Homo sapiens INPP4B, Inositol polyphosphate 4-phosphatase type II [O15327]

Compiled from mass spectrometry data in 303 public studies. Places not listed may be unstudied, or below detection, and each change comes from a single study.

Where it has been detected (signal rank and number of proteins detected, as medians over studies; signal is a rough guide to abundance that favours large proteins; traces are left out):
- MCF7 and T47D cells — rank 490 of 7400 (1 study)
- pancreatic cancer cell lines — rank 370 of 3500 (1 study)
- urothelial cells (Homo sapiens with BK polyomavirus) — rank 650 of 7500 (1 study)
- urothelial cells — rank 680 of 7500 (1 study)
- CD34+ bone marrow cells — rank 530 of 4100 (1 study)
- MEL202 R625G-DEG cells — rank 970 of 7900 (1 study)
- HFFF-TERT fibroblasts (Homo sapiens with human cytomegalovirus) — rank 860 of 5800 (1 study)
- SNU-C5 cells (Homo sapiens with Escherichia coli) — rank 1100 of 9100 (1 study)
- Capan-2 cells — rank 570 of 2400 (3 studies, 300 to 640)
- bronchial epithelial cells (Homo sapiens with Severe acute respiratory syndrome coronavirus 2) — rank 860 of 5400 (1 study)
- BT-474 cells — rank 930 of 5800 (4 studies, 590 to 2600)
- SNU-C5 cells — rank 1100 of 8000 (1 study)
- mammary epithelial and breast cancer cell lines — rank 810 of 4300 (1 study)
- HPAC cells — rank 610 of 2400 (3 studies, 230 to 800)
- bronchial epithelial cells (Homo sapiens with Severe acute respiratory syndrome-related coronavirus) — rank 920 of 5400 (1 study)
- CFPAC-1 cells — rank 650 of 2200 (2 studies, 600 to 700)
- organotypic epidermis — rank 1100 of 6700 (1 study)
- SW1990 cells — rank 1200 of 7000 (1 study)
- left ventricle myocardium — rank 740 of 2700 (1 study)
- platelets — rank 840 of 3300 (6 studies, 590 to 1100)
- cardiac organoids — rank 1100 of 5200 (2 studies, 480 to 1700)
- low-grade serous ovarian carcinoma cell lines — rank 1200 of 5500 (1 study)
- intestinal epithelial cell monolayers — rank 1200 of 5500 (1 study)
- bronchial epithelial cells — rank 1200 of 5500 (1 study)
- NCI-H1568 cells — rank 1400 of 7200 (1 study)
- HaCaT cells (Homo sapiens with Human alphaherpesvirus 1) — rank 1300 of 5800 (1 study)
- blood platelets — rank 860 of 2600 (4 studies, 470 to 1300)
- Calu-3 cells (Homo sapiens with Severe acute respiratory syndrome coronavirus 2) — rank 1600 of 7400 (4 studies, 470 to 3400)
- MDA-MB-415 cells — rank 1200 of 4000 (1 study)
- SCC61 cells — rank 1100 of 3300 (1 study)
- heart left ventricle — rank 1500 of 5500 (3 studies, 610 to 1900)
- T47D cells — rank 1500 of 5200 (6 studies, 1300 to 3200)
- prostate cancer organoids — rank 1800 of 7100 (1 study)
- luminal progenitor cells — rank 1600 of 5800 (1 study)
- OVCAR-8 cells — rank 1700 of 6300 (2 studies, 960 to 2500)
- left ventricle — rank 1600 of 5000 (5 studies, 1100 to 1900)
- ABC-1 cells — rank 1300 of 3300 (1 study)
- HPAF-II cells — rank 1400 of 3800 (2 studies, 1200 to 1600)
- MCF-7 cells — rank 1500 of 4600 (31 studies, middle half 1100 to 2000)
- A549 cells (Homo sapiens with Severe acute respiratory syndrome coronavirus 2) — rank 1700 of 6000 (2 studies, 1500 to 2000)
- appendix — rank 1000 of 2000 (1 study)
- OE33 cells — rank 1600 of 4600 (2 studies, 870 to 2300)
- right ventricle myocardium — rank 1200 of 2600 (1 study)
- KG-1a cells — rank 1800 of 6000 (1 study)
- SCaBER cells — rank 1700 of 5400 (1 study)
- H441 cells — rank 2100 of 7700 (2 studies, 1900 to 2300)
- OE19 cells — rank 1400 of 3200 (1 study)
- left atrium — rank 1800 of 5300 (1 study)
- enteroids — rank 1900 of 6300 (1 study)
- SUIT-2.028 cells — rank 1000 of 1700 (1 study)
- BJ-5ta cells — rank 2000 of 6400 (1 study)
- A1847 cells — rank 1600 of 4400 (1 study)
- AsPC-1 cells — rank 1600 of 4000 (3 studies, 1300 to 1800)
- LS1034 cells — rank 2300 of 7900 (1 study)
- SU.86.86 cells — rank 2300 of 7900 (1 study)
- HaCaT cells — rank 2300 of 7100 (4 studies, 1300 to 3200)
- colon organoids — rank 1600 of 3300 (3 studies, 1300 to 5100)
- tear fluid — rank 1500 of 3200 (2 studies, 1100 to 1900)
- metastatic pancreatic ductal adenocarcinoma tumor — rank 2300 of 7000 (1 study)
- TEX cells — rank 2300 of 6800 (1 study)
- RT-112 cells — rank 1400 of 2600 (2 studies, 1300 to 1600)
- myocardium — rank 2200 of 6000 (1 study)
- HFFF-TERT fibroblasts — rank 2300 of 6900 (2 studies, 1400 to 3300)
- mobilized peripheral blood CD34+ cells — rank 2600 of 8300 (1 study)
- peripheral blood mononuclear cells — rank 2300 of 6500 (2 studies, 1700 to 2900)
- melanoma tumor — rank 1500 of 2700 (1 study)
- MDA-MB-468 cells — rank 2600 of 8200 (2 studies, 2500 to 2800)
- colorectal cancer organoids — rank 2300 of 6200 (3 studies, 1700 to 3000)
- HCC1937 cells — rank 1900 of 4100 (1 study)
- keratinocytes — rank 2000 of 4300 (3 studies, 1800 to 2400)
- interventricular septum — rank 2200 of 5400 (1 study)
- NCI-H292 cells — rank 2400 of 6000 (1 study)
- SK-MEL-28 cells — rank 3200 of 11000 (1 study)
- HFFF-TERT fibroblasts (Homo sapiens with Vaccinia virus) — rank 2600 of 6900 (2 studies, 1600 to 3600)
- pancreatic cancer cells — rank 2400 of 6300 (1 study)
- CD34+ hematopoietic stem/progenitor cells — rank 2600 of 7000 (1 study)
- UPMM3 cells — rank 1800 of 3200 (1 study)
- pancreatic tumor — rank 2800 of 8200 (2 studies, 2600 to 3000)
- fibroblasts (Homo sapiens with Murine respirovirus) — rank 2700 of 7300 (1 study)
- UPMM2 cells — rank 1800 of 3000 (1 study)
- MDA-MB-231-LM2 cells — rank 2400 of 5600 (1 study)
- sperm — rank 2600 of 6800 (2 studies, 1900 to 3400)
- RERF-LC-KJ cells — rank 1800 of 3300 (1 study)
- SK-MEL-2 cells — rank 2700 of 6600 (1 study)
- white matter — rank 2800 of 6900 (1 study)
- MCF10A cells — rank 2900 of 7400 (3 studies, 2400 to 3700)
- Calu-3 cells — rank 2900 of 7400 (2 studies, 1800 to 4000)
- LM2 cells — rank 2900 of 7400 (1 study)
- BT-20 cells — rank 2700 of 6000 (2 studies, 2600 to 2700)
- memory T cells — rank 2500 of 5500 (1 study)
- skin organoid epidermis — rank 2900 of 7100 (1 study)
- heart — rank 2300 of 4300 (2 studies, 2200 to 2500)
- pancreatic tumor epithelium — rank 2000 of 3200 (1 study)
- SNU-423 cells — rank 2900 of 6600 (1 study)
- 1321N1 cells — rank 3700 of 11000 (1 study)
- urothelial tumor cells — rank 2200 of 3700 (1 study)
- iPSC-derived cardiomyocytes — rank 2900 of 6300 (4 studies, 1700 to 7300)
- urothelial tumoroids — rank 2300 of 3800 (1 study)
- stem cell-derived cardiomyocyte aggregates — rank 2300 of 4000 (1 study)
- PC-3 cells — rank 3500 of 9000 (1 study)
- pancreatic stroma — rank 2700 of 5300 (1 study)
- T cells — rank 2600 of 4900 (2 studies, 1500 to 3700)
- breast tumor — rank 2600 of 4600 (5 studies, 1100 to 3300)
- CD4+ T cells — rank 3400 of 7700 (2 studies, 2700 to 4000)
- NCI-H660 cells — rank 3800 of 9500 (1 study)
- A-498 cells — rank 3300 of 7400 (1 study)
- HFFF2 cells — rank 3200 of 6700 (1 study)
- A549 cells — rank 3400 of 7500 (10 studies, middle half 2500 to 4600)
- A549 cells (Homo sapiens with Influenza B virus) — rank 2900 of 5300 (1 study)
- GP2d cells — rank 3300 of 6700 (1 study)
- OECM-1 cells — rank 3200 of 6700 (1 study)
- SK-BR-3 cells — rank 3000 of 5600 (1 study)
- fibroblasts — rank 3400 of 7000 (2 studies, 2700 to 4000)
- low-grade serous ovarian cancer cells — rank 2300 of 3400 (1 study)
- right atrium — rank 3000 of 5300 (1 study)
- lung — rank 3800 of 8800 (3 studies, 1400 to 4200)
- dermal fibroblasts — rank 3500 of 7500 (2 studies, 3200 to 3900)
- Ewing sarcoma cells — rank 3500 of 7300 (1 study)
- renal proximal tubular epithelial cells — rank 3600 of 7500 (1 study)
- HT-29 cells — rank 4000 of 9400 (2 studies, 3900 to 4100)
- soleus muscle — rank 2800 of 4700 (2 studies, 2400 to 3300)
- naive T cells — rank 3100 of 5400 (1 study)
- THP-1 cells — rank 2800 of 4400 (3 studies, 2300 to 3900)
- SK-MEL-239 cells — rank 2900 of 4700 (1 study)
- K029A cells — rank 3400 of 6600 (1 study)
- renal proximal tubular epithelial cells (Homo sapiens with BK polyomavirus) — rank 3600 of 7500 (1 study)
- bronchoalveolar lavage fluid — rank 2900 of 4600 (1 study)
- intestinal organoid monolayers (Homo sapiens with microbial community) — rank 3400 of 6300 (1 study)
- pancreas — rank 3300 of 6200 (3 studies, 2900 to 3600)
- MDA-MB-231 cells — rank 3500 of 6800 (10 studies, middle half 3100 to 4100)
- melanoma — rank 3700 of 7400 (2 studies, 2500 to 4900)
- hTERT RPE-1 cells — rank 3800 of 7800 (2 studies, 2800 to 4800)
- OCI-AML3 cells — rank 3100 of 5200 (2 studies, 2700 to 3600)
- lung tumor — rank 3000 of 4700 (1 study)
- DLD-1 cells — rank 4000 of 8100 (2 studies, 3600 to 4400)
- iPSC-derived cortical neurons — rank 3000 of 4600 (1 study)
- LS180 cells — rank 4600 of 11000 (1 study)
- PSN1 cells — rank 4300 of 8900 (1 study)
- exocrine pancreas parenchyma — rank 3500 of 5900 (1 study)
- cancer cell lines — rank 3800 of 6900 (2 studies, 3500 to 4000)
- iPSC-derived macrophages — rank 3900 of 7200 (2 studies, 3200 to 4500)
- mesenchymal stem cells — rank 4000 of 7500 (1 study)
- frontal cortex — rank 3400 of 5500 (2 studies, 2600 to 4300)
- patient-derived tumoroids — rank 3800 of 6600 (1 study)
- U2OS cells — rank 4100 of 7700 (4 studies, 2800 to 4700)
- breast — rank 4000 of 7300 (1 study)
- pancreatic islets — rank 3200 of 4700 (1 study)
- articular chondrocytes — rank 4000 of 7200 (1 study)
- 1BR3-hTERT cells — rank 4100 of 7400 (1 study)
- BT-549 cells — rank 3600 of 5900 (2 studies, 2500 to 4700)
- EGI-1 cells — rank 3600 of 5800 (1 study)
- head and neck squamous cell carcinoma tumor — rank 4500 of 9200 (1 study)
- mesangial cells — rank 4000 of 6800 (1 study)
- HFFF-TERT fibroblasts (Homo sapiens with Human betaherpesvirus 5) — rank 3800 of 6200 (1 study)
- AML cells — rank 3900 of 6600 (1 study)
- OV81.2 cells — rank 4100 of 7200 (1 study)
- MelJuSo cells — rank 4000 of 6700 (1 study)
- CD4+CCR6- T cells — rank 3500 of 5000 (1 study)
- cerebral cortex — rank 3900 of 6200 (2 studies, 3600 to 4200)
- A375 cells — rank 4000 of 6200 (8 studies, middle half 3500 to 4300)
- ARPE-19 cells — rank 4600 of 8300 (1 study)
- skin fibroblasts — rank 4400 of 7300 (2 studies, 3400 to 5300)
- LNCaP cells — rank 4100 of 6600 (3 studies, 2800 to 5900)
- TT cells — rank 4600 of 8100 (1 study)
- HCT116 cells — rank 4500 of 7600 (4 studies, 3200 to 5900)
- HMC3 cells — rank 4700 of 8200 (1 study)
- MFM223 and MDA-MB-231 cells — rank 4300 of 6900 (1 study)
- Caco-2 cells — rank 4400 of 7400 (1 study)
- prefrontal cortex — rank 4800 of 8500 (1 study)
- Caco-2 cells (Homo sapiens with Severe acute respiratory syndrome coronavirus 2) — rank 4500 of 7400 (1 study)
- cultured breast cell line — rank 4300 of 6900 (1 study)
- SW1463 cells — rank 4900 of 8600 (1 study)
- transplanted colon organoids — rank 4300 of 6700 (1 study)
- kidney tubular epithelial cells — rank 5100 of 9200 (1 study)
- fibroblasts (Homo sapiens with human cytomegalovirus) — rank 4400 of 6600 (1 study)
- midbrain organoids — rank 4300 of 6300 (1 study)
- lentoid bodies — rank 5200 of 8700 (1 study)
- iPSC-derived retinal pigment epithelium — rank 4800 of 7600 (1 study)
- SK-MEL-147 cells — rank 5000 of 8000 (1 study)
- MD55A3 cells — rank 4900 of 7700 (1 study)
- jejunal enteroids — rank 4600 of 6700 (1 study)
- KYSE-270 cells — rank 5100 of 8300 (1 study)
- WM239A cells — rank 4800 of 7200 (1 study)
- HFFF2 cells (Homo sapiens with Human betaherpesvirus 5) — rank 4700 of 6800 (1 study)
- EBC-1 cells — rank 4900 of 7100 (1 study)
- mammary xenograft tumor (Homo sapiens with Mus musculus) — rank 5400 of 8300 (1 study)
- A431 cells — rank 5300 of 7900 (1 study)
- colorectal tumor — rank 6000 of 10000 (1 study)
- RC-K8 cells — rank 5400 of 7800 (1 study)
- Huh7 cells — rank 5900 of 9000 (2 studies, 4600 to 7100)
- MIA PaCa-2 cells — rank 5900 of 8600 (1 study)
- HEK293 cells — rank 7500 of 11000 (1 study)

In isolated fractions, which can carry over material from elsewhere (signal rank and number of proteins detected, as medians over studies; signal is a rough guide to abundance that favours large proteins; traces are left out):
- MCF-7 cells, extracellular vesicles — rank 200 of 2000 (1 study)
- pancreatic cancer cell lines, cell surface — rank 310 of 3600 (1 study)
- fibroblasts, cytosol (Homo sapiens with Murine respirovirus) — rank 890 of 5900 (1 study)
- fibroblasts, cytosol — rank 900 of 6100 (1 study)

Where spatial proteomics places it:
- cytosol — U2OS cells, iPSC-CMs

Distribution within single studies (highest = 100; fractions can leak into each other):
- pancreas cancer cell lines 100, skin cancer cell lines 85, stomach cancer cell lines 69, pleura cancer cell lines 65, down to autonomic ganglia cancer cell lines 14
- MCF7 cells 100, LCC2 cells 87, HCC1937 cells 76, HCC1954 cells 67, down to HCC1187 cells 30
- MCF7 cells 100, HCC1419 cells 61, T47D cells 53, CAL-51 cells 41, down to BT-20 cells 21
- HCC1937 cells 100, MDA-MB-468 cells 59, MDA-MB-231 cells 56, BT-549 cells 27, down to MDA-MB-453 cells 21
- KG-1a cells 100, OCI-AML3 cells 27, SKM-1 cells 8, MM1 cells 5, down to PL-21 cells 1
- SU.86.86 cells 100, TT cells 28, KYSE-270 cells 18
- CAL-33 cells 100, HEK293T cells 14, SK-N-AS cells 11, Jurkat cells 10
- RPE1 cells 100, U2OS cells 49, HCT116 cells 35, HEK293T cells 5
- MCF7 cells 100, SK-MEL-2 cells 33, SK-MEL-147 cells 11, A431 cells 9, down to NCI-H2030 cells 4
- HPAC cells 100, SW1990 cells 24, AsPC-1 cells 13, Panc 10.05 cells 7, down to MIA PaCa-2 cells 1
- MCF7 cells 100, LNCaP cells 13, A549 cells 8, U2OS cells 4, down to HepG2 cells 1

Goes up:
- 22Rv1 prostate cancer cells vs benign RWPE-1 cells, both in MEM [human 22Rv1 prostate cancer cells vs human RWPE-1 benign prostate epithelial cells]: 1.8-fold (n=3)
- TYW2 knockout vs wild type [human A375 melanoma cells]: 1.6-fold (n=6)
- MDM2 knockout vs non-targeting control, both infected with SARS-CoV-2 [human A549 lung adenocarcinoma cells expressing ACE2 and H2B-mRFP, infected with SARS-CoV-2]: 1.5-fold (n=4)
- cisplatin vs dimethylformamide vehicle [human A549 lung carcinoma cells]: 1.8-fold (n=5)
- osteogenic induction for 14 days vs growth medium (day 0), mock control cells [human ASC/TERT1 adipose-derived mesenchymal stem cells carrying an empty vector]: quantified only in mock day 14 (n=3)
- triple-negative breast tumor vs matched adjacent non-tumor tissue [surgically resected breast tissue from patients with triple-negative breast cancer]: 1.7-fold (n=9)
- SARS-CoV-2 infection vs mock, both vehicle-treated [primary normal human bronchial epithelial cells (NHBE) grown in culture]: 1.7-fold (n=6)
- SARS-CoV-2 infection (24 h) vs mock [human Calu-3 cells]: 1.7-fold (n=3)
- rosiglitazone vs solvent control [adipocytes differentiated in culture from stromal vascular fraction cells of human subcutaneous adipose tissue]: 1.8-fold (n=7)
- neoplastic parenchyma vs histologically healthy acinar parenchyma [microdissected parenchymal regions of pancreas from pancreatic ductal adenocarcinoma patients]: 4.5-fold (n=9)
- non-peripartum cardiomyopathy vs healthy donors [left ventricular myocardium of adult women]: 1.4-fold (n=4)
- MFN2 knockout vs wild type [human HEK293 cells]: 1.6-fold (n=5)
- NCGC-6782 (1 µM, 24 h) vs DMSO [human HT-1080 cells]: 3-fold (n=4)
- 10 µM DUBTAC A1 (48 h) vs DMSO [human Huh7 cells]: 1.7-fold (n=3)
- day 2 vs day 0 of neuronal differentiation [H9 human embryonic stem cells differentiating into induced neurons by NGN2 induction]: 1.3-fold (n=2)
- day 4 vs day 0 of neuronal differentiation [H9 human embryonic stem cells differentiating into induced neurons by NGN2 induction]: 5.5-fold (n=2)
- day 6 vs day 0 of neuronal differentiation [H9 human embryonic stem cells differentiating into induced neurons by NGN2 induction]: 5.6-fold (n=2)
- day 8 vs day 0 of neuronal differentiation [H9 human embryonic stem cells differentiating into induced neurons by NGN2 induction]: 3.5-fold (n=2); this study has 2 more such comparisons
- day 60 vs day 5 of maturation, wild type [human iPSC-derived cardiomyocytes]: 39-fold (n=3)
- day 60 vs day 5 of maturation, cTnC D65A mutant [human iPSC-derived cardiomyocytes]: 55-fold (n=3)
- day 17 of differentiation vs day 0 [human induced pluripotent stem cells differentiated into keratinocytes in culture]: quantified only in Day 17 (n=5)
- day 11 of differentiation vs day 0 iPSCs [human Ff-I01 iPSCs differentiated into hepatocyte-like cells in 2D culture]: 3.4-fold (n=3)
- day 13 of differentiation vs day 0 iPSCs [human Ff-I01 iPSCs differentiated into hepatocyte-like cells in 2D culture]: 6.4-fold (n=3)
- day 17 of differentiation vs day 0 iPSCs [human Ff-I01 iPSCs differentiated into hepatocyte-like cells in 2D culture]: 22-fold (n=2)
- day 21 of differentiation vs day 0 iPSCs [human Ff-I01 iPSCs differentiated into hepatocyte-like cells in 2D culture]: 42-fold (n=3)
- differentiation day 1 (24 h) vs proliferating myoblasts (day -1) [immortalized human KM155C25 skeletal muscle satellite cells]: 1.3-fold (n=3)
- differentiation day 2 (48 h) vs proliferating myoblasts (day -1) [immortalized human KM155C25 skeletal muscle satellite cells]: 1.7-fold (n=3)
- differentiation day 3 (72 h) vs proliferating myoblasts (day -1) [immortalized human KM155C25 skeletal muscle satellite cells]: 2.3-fold (n=3)
- differentiation day 4 (96 h) vs proliferating myoblasts (day -1) [immortalized human KM155C25 skeletal muscle satellite cells]: 2.7-fold (n=3)
- LNCaP prostate cancer cells vs benign RWPE-1 cells, both in MEM [human LNCaP prostate cancer cells vs human RWPE-1 benign prostate epithelial cells]: 4.3-fold (n=3)
- 10 nM R1881 vs ethanol vehicle [human LNCaP cells grown in charcoal-stripped serum medium]: 3-fold (n=3)
- TGF-β1 (10 days) vs untreated [human MCF10A cells]: 1.8-fold (n=2)
- FGF2 (24 h) vs control [human MCF-7 breast cancer cells]: 2.8-fold (n=3)
- FGF4 (24 h) vs control [human MCF-7 breast cancer cells]: 2.7-fold (n=3)
- long-term estrogen-deprived (LTED) vs parental, both serum-starved and unstimulated [human MCF7 breast cancer cells]: 2.3-fold (n=3)
- long-term estrogen-deprived (LTED) cells in their own estrogen-free medium vs parental cells in normal medium [human MCF7 breast cancer cells]: 2.6-fold (n=3)
- long-term estrogen deprivation vs parental regular medium [human MCF7 breast cancer cells]: 2.1-fold (n=3)
- PMA (96 h) vs untreated [human MO3.13 oligodendroglial cell line]: 1.7-fold (n=3)
- day 10 vs day 1 of differentiation, without IGF1 [primary human myotubes differentiated in culture from skeletal muscle myoblasts in serum-free medium]: 1.6-fold (n=4)
- day 10 vs day 1 of differentiation, with IGF1 [primary human myotubes differentiated in culture from skeletal muscle myoblasts in serum-free medium]: 2.1-fold (n=4)
- long-term zinc treatment vs untreated [human PC-3 prostate cancer cells]: 20-fold (n=3)
- PC3 prostate cancer cells vs benign RWPE-1 cells, both in MEM [human PC3 prostate cancer cells vs human RWPE-1 benign prostate epithelial cells]: 2.3-fold (n=3)
- compound T (48 h) vs DMSO [human PC3 cells]: 1.7-fold (n=3)
- ZNF217 knockout vs wild type [human RC-K8 lymphoma cell clones]: 1.3-fold (n=4)
- STAU1 knockdown vs control [human RD embryonal rhabdomyosarcoma cells]: 1.8-fold (n=3)
- 48 h after enzymatic dissociation vs undissociated monolayer [human induced pluripotent stem cell-derived retinal pigment epithelium monolayers]: 1.4-fold (n=3)
- HFrEF without right ventricular dysfunction vs non-failing donor hearts [right ventricular myocardium of human hearts]: 2.2-fold (n=10)
- HFrEF with right ventricular dysfunction vs non-failing donor hearts [right ventricular myocardium of human hearts]: 3.2-fold (n=10)
- 10 µM TBBPA vs DMSO (8 days) [in vitro differentiated human SGBS adipocytes]: 3.2-fold (n=4)
- MZ1-resistant vs parental [human SUM159 breast cancer cells]: 2-fold (n=4)
- hypoxia vs normoxia, both at pH 6.4 [human SW1222 colorectal cancer cells]: 2.6-fold (n=3)

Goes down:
- dBET6-resistant vs parental [human A1847 ovarian cancer cells]: 2.3-fold (n=4)
- thalidomide-degrader-resistant vs parental [human A1847 ovarian cancer cells]: 2.2-fold (n=4)
- gemcitabine (20 nM, 24 h) vs untreated [human A375 melanoma cells]: 1.6-fold (n=3)
- adrenocortical tumour vs normal adrenal tissue [adrenal gland tissue from children]: 2.1-fold (n=32)
- development group (neonates and infants) vs children and adults [brain microvessels isolated from post-mortem human cortex]: 3.7-fold (n=10)
- FBL knockdown vs scrambled control, 96 h [cultured human cells]: 1.4-fold (n=3)
- cerebral amyloid angiopathy vs non-demented controls (Braak 0-3) [frontal cortex tissue homogenates from human donors]: 1.9-fold (n=5)
- BRG1 knockout after 8 months vs early time point [human HCT116 colorectal cancer cells]: 1.7-fold (n=2)
- COX6B1 knockout vs wild type [human HEK293 cells]: 2.2-fold (n=3)
- ATP5F1B knockout vs wild type [human HEK293 cells]: 2.3-fold (n=3)
- 14 days on 2D polystyrene vs day 0 [CD34-positive hematopoietic stem cells from mobilized peripheral blood of healthy donors, expanded in vitro]: 2.1-fold (n=4)
- 14 days on 3D PDMS scaffolds vs day 0 [CD34-positive hematopoietic stem cells from mobilized peripheral blood of healthy donors, expanded in vitro]: 1.7-fold (n=4)
- HCMV infection (48 h) vs mock, in wild-type cells [human HFF-1 foreskin fibroblasts]: 2.4-fold (n=4)
- HCMV infection (72 h) vs mock, in wild-type cells [human HFF-1 foreskin fibroblasts]: 2-fold (n=4)
- HCMV infection (72 h) vs mock, in ZAP knockout cells [human HFF-1 foreskin fibroblasts]: 2-fold (n=4)
- iPSC 201B7 vs parental dermal fibroblasts [human induced pluripotent stem cells 201B7 vs human dermal fibroblasts HDF1388 in culture]: quantified only in Fibroblasts (n=3)
- chronic BRAF-inhibitor resistant vs parental, both DMSO-treated [human K029A melanoma cells]: 2-fold (n=3)
- squamous cell carcinoma vs adenocarcinoma [early-stage non-small cell lung cancer tumours]: 1.7-fold (n=32)
- doxycycline-induced expanded PABPN1 (Ala16) vs vehicle [cytosolic fraction of human MB135 myoblasts with inducible PABPN1 Ala16]: 1.9-fold (n=3)
- co-culture with neural progenitor cells vs spheroids alone [human MCF-7 breast cancer cells FACS-sorted from 3D spheroids]: 1.6-fold (n=4)
- radioresistant vs parental (radiosensitive) [human MDA-MB-231 triple-negative breast cancer cells]: 2.8-fold (n=3)
- 5 uM brequinar (24 h) vs DMSO [human PaTu-8902 pancreatic cancer cells]: 1.3-fold (n=3)
- 32 °C vs 37 °C in CPSF6 knockdown cells [human U-2 OS osteosarcoma cells]: 1.5-fold (n=4)
- TBXT-inhibiting DARPin D4 vs control DARPin E3_5, both with non-targeting sgRNA [human UM-Chor1 chordoma cells expressing Cas9]: 1.8-fold (n=3)
- TBXT-inhibiting DARPin D4 vs control DARPin E3_5, both with IGFBP3 knockout [human UM-Chor1 chordoma cells expressing Cas9]: 1.5-fold (n=3)

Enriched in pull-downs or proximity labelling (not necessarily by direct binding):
- anti-ER pull-down vs rabbit IgG, both DMSO-treated [RIME pull-downs from human MCF7 cells]: 4-fold (n=4)
- anti-ER pull-down vs rabbit IgG, both Nutlin-treated [RIME pull-downs from human MCF7 cells]: quantified only in ER Nutlin (n=4)
- Flag-UBL3 pull-down vs Flag empty vector [anti-FLAG pull-downs from human MDA-MB-231 cells]: quantified only in Flag-UBL3 (n=3)

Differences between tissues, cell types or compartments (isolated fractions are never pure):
- nucleus vs cytosol, resting cells [Homo sapiens CD4+ T cells]: 4.9-fold lower (n=3)
- membrane/organelle fraction vs cytosol, resting cells [Homo sapiens CD4+ T cells]: 3.5-fold lower (n=3)
- FOXJ1-positive vs FOXJ1-negative epithelium [laser-microdissected epithelial cells from human fallopian tube lesions and high-grade serous carcinoma]: 1.5-fold higher (n=25)

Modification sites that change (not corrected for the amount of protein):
- Y397 phosphotyrosine (O15327): CRP-XL (10 µg/ml, 5 min) vs resting [washed blood platelets from healthy adult volunteers]: 1.9-fold higher (n=5)